**Lipids of the cerebral cortex in 3-week-old C57BL/6N mice (negative-mode LC-MS)**

Left and right cerebral cortices were dissected from saline-perfused male and female C57BL/6NCrl mice at 3 weeks of age. Lipids were extracted with methanol and methyl tert-butyl ether and analysed by reversed-phase LC-MS in negative ion mode, suited to free fatty acids and anionic phospholipids. Cortex is grey-matter-rich and less myelinated than brainstem regions.

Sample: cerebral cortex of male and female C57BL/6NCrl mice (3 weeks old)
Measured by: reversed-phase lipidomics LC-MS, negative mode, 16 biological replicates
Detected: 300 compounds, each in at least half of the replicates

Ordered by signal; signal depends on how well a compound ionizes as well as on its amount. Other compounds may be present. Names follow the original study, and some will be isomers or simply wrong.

FA 18:0
PE 18:0_22:6
Arachidonic acid
Cer 36:1;O2
PE 18:0_20:4
PI 18:0_20:4
PS 18:0_22:6
PE P-40:6 or PE O-40:7
PE 22:4_22:6
PE O-36:5 or PE P-36:4
PC 34:1
PE P-38:4 or PE O-38:5
PE O-38:6 or PE P-38:5
PE O-38:5 or PE P-38:4
Docosahexaenoic acid
PE 18:0_22:4
PI 16:0_20:4
PE O-41:2 or PE P-41:1
PC 36:4
PE 18:1_22:6
PI 18:1_20:4
PE 18:1_20:4
PE O-40:8 or PE P-40:7
GlcCer 18:1;O2/24:1
PC 38:4
PC 38:6
PE P-34:1 or PE O-34:2
PE 18:0_18:1
Cer 38:1;O2
PE 16:0_18:1
PE P-36:1 or PE O-36:2
PG 16:0_18:1
PE 18:1_18:1
PE O-36:3 or PE P-36:2
PE P-36:2 or PE O-36:3
PE 18:0_22:5
PS 18:0_20:4
PS 22:4_22:6
PS 18:1_18:1
PS 18:0_22:5
PC 36:2
PS 18:0_18:1
PE O-40:6 or PE P-40:5
Linoleic acid
GlcCer 18:1;O2/22:0
FA 22:4
PC 34:2
FA 24:0
SM 36:2;O2
PE O-38:2 or PE P-38:1
PE P-40:5 or PE O-40:6
PE 16:0_22:4
Cer 34:1;O2
PE O-16:0_20:4
PE O-34:1 or PE P-34:0
PS 16:0_18:1
PI 18:0_22:6
LPE 22:6
Cer 42:2;O2
PC O-34:1
PI 16:0_22:6
PG 18:0_20:4
FA 9:0
PG 16:0_16:0
PS 22:6_22:6
FA 20:1
PI 18:0_22:4
Margaric acid
Arachidic acid
OxPS 18:0_20:5+3O
PE O-18:0_20:4
PE O-39:7 or PE P-39:6
Palmitoleic acid
Pentadecylic acid
PC O-34:2
Behenic acid
Capric acid
PE O-18:0_22:4
SM 38:1;O2
PE O-34:3 or PE P-34:2
PE O-40:7 or PE P-40:6
PE O-40:5 or PE P-40:4
PS 15:1_18:1
PE O-40:9 or PE P-40:8
PE O-42:6 or PE P-42:5
PG 16:0_20:4
PE O-42:7 or PE P-42:6
PE O-32:1 or PE P-32:0
Dihomo-gamma-linolenic acid
PE O-16:0_18:1
PE O-42:5 or PE P-42:4
SM 42:2;O2
PG 22:6_22:6
LPE 20:4
PE O-16:0_22:4
PE 20:3_20:4
PE 20:4_22:4
PC 40:4
Erucic acid
PE 18:0_24:4
PE P-38:3 or PE O-38:4
FA 18:2
PE 16:0_16:0
PE O-38:7 or PE P-38:6
PE 18:0_24:5
LPC 18:0
PE O-38:1 or PE P-38:0
PE 20:1_20:4
PI 14:0_16:0
PE 18:0_20:1
PE O-36:1 or PE P-36:0
PS 18:0_20:3
PE P-40:4 or PE O-40:5
PE 17:0_22:6
FA 22:5
SM 40:1;O2
FA 20:2
PI 16:0_16:1
PG 18:0_18:1
OxPE 18:1_20:3+1O
PE 18:2_20:4
PE 18:1_20:1
PS 20:4_22:6
PS 17:1_18:1
PS 40:7
PC 38:3
LPE 22:4
Nervonic acid
GlcCer 38:1;O2
PE 18:1_22:4
Cer 34:2;O2
PE O-18:0_18:1
PE O-40:2 or PE P-40:1
PI 17:0_20:4
PE O-40:3 or PE P-40:2
PG 18:1_18:1
FA 15:0
Cerotic acid
PC 38:2
PE O-42:8 or PE P-42:7
PG 20:4_22:6
PE O-36:6 or PE P-36:5
PI 16:0_16:0
FA 23:0
PE O-37:5 or PE P-37:4
PI 16:0_18:2
SM 36:0;O2
PI 16:0_20:5
PE 17:1_20:4
FA 24:4
PE O-18:0_16:0
PE O-18:0_20:1
FA 11:0
PG 18:1_20:4
GlcCer 34:2;O2
PE O-38:4 or PE P-38:3
Cholesterol sulfate
FA 19:0
PI 18:1_22:6
PE O-39:5 or PE P-39:4
FA 20:3
FA 17:1
PE O-32:2 or PE P-32:1
PI 18:2_20:4
PE O-36:2 or PE P-36:1
PS 18:1_20:3
PE 18:1_18:3
PI 20:4_20:4
PS 22:0_18:1
PI 16:0_20:1
PI O-16:0_20:4
PS 16:0_20:4
PI O-18:0_20:4
LPI 18:0
PC O-36:4
PI 18:0_18:2
PI 20:1_20:4
PS 22:5_22:6
PS 24:0_18:1
PG 16:0_22:6
PS O-18:1_22:6 or PS P-18:0_22:6
FA 21:0
PE O-36:4 or PE P-36:3
PE 20:0_20:4
PE 16:0_16:1
PS O-19:0_18:1
PG 18:0_22:6
FA 26:1
PE O-37:7 or PE P-37:6
PE 34:3
PE 18:1_20:2 or PE 20:1_18:2
PE O-18:0_20:0
PI O-18:1_20:4 or PI P-18:0_20:4
PI 16:0_20:3
FA 25:0
PE O-40:4 or PE P-40:3
PG 17:0_18:1
SM 42:3;O2
FA 24:6
PG 20:4_20:4
PC O-36:5
GM3 36:1;O2
PE O-16:0_20:0
PS 20:4_20:4
PG 18:1_22:6
FA 28:0
FA 36:0
PS 18:1_20:1
FA 24:5
PS 17:0_18:1
PE 22:6_24:6
FA 18:5
PE O-40:1 or PE P-40:0
PS O-16:1_22:6 or PS P-16:0_22:6
PG 22:5_22:6
PE 18:0_22:1
PE 18:1_22:1
PS 20:1_22:6
FA 32:0
PE 36:0
Linolenic acid
PE 24:0_18:1
Montanic acid
Cer 40:2;O2
PE 14:0_22:6
PI 20:3_20:4
EPA
FA 13:0
LPS 22:6
PS 18:1_22:1
FA 38:0
PI O-16:0_22:6
PE 38:4
LPS 18:0
FA 19:1
PS 41:6
Cer 34:0;O2
PI 20:4_22:6
LPI 20:4
PE O-18:0_22:1
Physeteric acid
Cer 32:1;O2
PE O-32:3 or PE P-32:2
PI 18:0_22:5
PE O-42:2 or PE P-42:1
Cer 40:0;O2
PI O-18:2_20:4 or PI P-18:1_20:4
FAHFA 18:0/9:0
PI 14:0_14:0
PE 20:0_22:6
PE 19:0_20:4
PE 34:2
PE 17:1_18:1
PE O-38:8 or PE P-38:7
FAHFA 18:3/9:0
FA 22:2
FA 36:4
FAHFA 16:0/9:0
FA 16:3
FA 15:1
FA 24:2
PC O-38:5
PI 19:0_20:4
FA 38:6
FA 22:3
Cer 33:1;O2
PS O-16:0_22:6
PI 36:3
PS 18:1_24:1
FA 16:4
FA 21:1
PE O-18:0_22:0
PE O-33:2 or PE P-33:1
PE O-17:0_22:6
PG 22:4_22:6
PG 18:1_18:2
PE 20:1_20:2 or PE 18:1_22:2
LPE 22:5
FA 16:2
PC O-38:4
PE 18:1_24:1
LPG 22:6
PI 17:0_22:6
PC O-36:2
LPI 16:0
PE O-42:4 or PE P-42:3
PE 18:0_20:0
PE 38:2
PI 36:2
PG 16:0_17:0
SM 37:1;O2
FAHFA 18:2/9:0
FA 26:5
LPG 18:1
PI 14:0_18:2
FAHFA 16:0/2:0
FAHFA 9:0/9:0
FAHFA 18:0/2:0
FA 18:4
PC O-40:4

Among phospholipids, those rich in docosahexaenoic and arachidonic acid lead, notably PE 18:0_22:6, PE 18:0_20:4, PI 18:0_20:4 and PS 18:0_22:6, together with plasmalogen PE species. Myelin hexosylceramides rank lower than in white-matter-rich tissue. Free arachidonic and stearic acids are abundant and can partly reflect phospholipid breakdown after death.